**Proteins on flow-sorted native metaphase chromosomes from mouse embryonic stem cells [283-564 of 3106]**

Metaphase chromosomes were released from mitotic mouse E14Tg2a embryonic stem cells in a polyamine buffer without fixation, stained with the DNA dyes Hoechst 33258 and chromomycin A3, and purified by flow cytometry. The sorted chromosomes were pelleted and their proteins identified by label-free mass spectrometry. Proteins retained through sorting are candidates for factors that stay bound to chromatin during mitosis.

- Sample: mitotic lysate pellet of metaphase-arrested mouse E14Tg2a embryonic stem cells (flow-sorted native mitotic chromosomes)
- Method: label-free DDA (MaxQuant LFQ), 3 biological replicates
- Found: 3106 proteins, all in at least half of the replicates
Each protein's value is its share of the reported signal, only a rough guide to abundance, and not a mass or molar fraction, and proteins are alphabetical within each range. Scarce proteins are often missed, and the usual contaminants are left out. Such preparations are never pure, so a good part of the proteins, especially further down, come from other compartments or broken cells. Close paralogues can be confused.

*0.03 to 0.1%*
- Abcf2
- Acin1
- Atp5f1b
- Bclaf1
- Brix1
- Bysl
- Calu
- Cct2
- Cct3
- Cdk5rap2
- Cebpz
- Cenpc
- Ckap5
- Creb1
- Ctnnd1
- Dcaf13
- Ddx3x/D1Pas1
- Ddx56
- Dkc1
- Dppa2
- Dync1h1
- Ebna1bp2
- Eef2
- Eftud2
- Eif6
- Erh
- Fn1
- Fsaf1
- G3bp2
- Gtf2f2
- H1-1
- Hirip3
- Hmmr
- Hnrnpk
- Hsp90b1
- Hspb1
- Jup
- Kif22
- Kif23
- Knl1
- Kpnb1
- Krt18
- Lamb1
- Lbr
- Lig3
- Lrrc59
- LRWD1
- Macroh2a2
- Mak16
- Matr3
- Mga
- Mphosph8
- Mta1
- Nid2
- Nol9
- Nsd1
- Nup133
- P4ha1
- Peg3
- Phf14
- Racgap1
- Rcc2
- Rpf2
- Rpl22
- Rpl30
- Rpl35a
- Rps27
- Rrp1b
- Rrp7a
- Senp3
- Serbp1
- Sf3b1
- Slc25a4
- Smarcd1
- Smc3
- Sptan1
- Srrm1
- Srsf2
- Srsf5
- Ssb
- Tpm1
- Tubb2b
- Tufm
- U2af2
- Upf1
- Utp3
- Utp4
- Utp6
- Vdac1
- Wdr3
- Zdbf2
- Zfp292

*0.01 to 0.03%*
- Actbl2
- Afg2a
- Aldoa
- Arhgap11a
- Atf2
- Atp1a1
- Bacc1
- Cad
- Canx
- Caprin1
- Ccar1
- Cct4
- Cct5
- Cct6a
- Cct8
- Cdh1
- Cdk2ap1/Cdk2ap2
- Cep170
- Cgn
- Chchd3
- Chd1
- Chd9
- Ckap2
- Clasp1
- Col18a1
- Coro1c
- Cul4a
- Dars1
- Ddx1
- Ddx20
- Ddx3y
- Ddx46
- Ddx47
- Dhx30
- Dlgap5
- Dnaja1
- Dnaja2
- Dnajb6
- Dock6
- Dpf2
- Eed
- Eef1g
- Ehmt1
- Ehmt2
- Eif2s3x
- Eif3a
- Eif4g1
- Elp1
- Emd
- Emg1
- Eras
- Esf1
- Ezh2
- Fasn
- Fau
- Flna
- Flnb
- Fxr1
- Gar1
- Gatad2b
- Gcn1
- Gigyf2
- Gnl2
- Gnl3l
- Gtf2e2
- Gtf2f1
- Gtse1
- H1-4
- H3-3a/H3-5
- Hdac2
- Hells
- Hmg20a
- Hmgb2
- Hnrnpa2b1
- Hnrnph1
- Hnrnpl
- Iars1
- Igf2bp3
- Ilf3
- Imp3
- Imp4
- Ipo5
- Jarid2
- Jmjd1c
- Kars1
- Khdrbs1
- Kif20a
- Kif20b
- Kif2c
- Kifc1
- Kntc1
- Kpna2
- Ktn1
- Larp1
- Lars1
- Lmna
- Luc7l2
- Macf1
- Mars1
- Mcm3
- Mcm5
- Mis18bp1
- Morf4l2
- Mrto4
- Msh2
- Mtdh
- Mtf2
- Mthfd1
- Myo1b
- Myo1e
- Myo5a
- Nacc1
- Ndc80
- Ndufa4
- Ngdn
- Nhp2
- Nipbl
- Noc2l
- Noc4l
- Nol11
- Nol8
- Nsun2
- Nufip2
- Nup107
- Nvl
- Orc4
- P4hb
- Pcbp1
- Pcna
- Phb1
- Pnn
- Pogz
- Ppan
- Prc1
- Prdx1
- Prpf19
- Prpf40a
- Prpf6
- Prrc2c
- Raly
- Rars1
- Rbm14
- Rbm25
- Rbm28
- Rbm39
- Rcl1
- Rcn1
- Rcn2
- Rfc1
- Rfc4
- Rpf1
- Rpl35
- Rpl36
- Rpl7l1
- Rpn1
- Rps12
- Rps20
- Rps27a/Uba52/Ubb/…
- Rpsa
- Sall1
- Sap18
- Set
- Sgo1
- Sipa1l1
- Skp1
- Skt
- Slc25a3
- Slx9
- Smarce1
- Smc1a
- Son
- Spats2
- Sptbn1
- Srsf7
- Surf6
- Suz12
- Syncrip
- Tasor2
- Tcp1
- Tdh
- Tet1
- Tp53
- Tra2b
- Trim71
- U2af1
- U2surp
- Urb1
- Vrk1
- Zc3h18
- Zmym4